## 412526, Protein disulfide-isomerase A6 homolog in Apis mellifera [A0A7M7R900]

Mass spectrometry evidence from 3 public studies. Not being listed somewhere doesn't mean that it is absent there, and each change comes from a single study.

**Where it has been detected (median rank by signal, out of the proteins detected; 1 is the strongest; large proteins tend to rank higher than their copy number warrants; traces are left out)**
sperm; #160 of 3400 (1 study)
venom; #210 of 450 (1 study)
whole body; #610 of 1700 (1 study)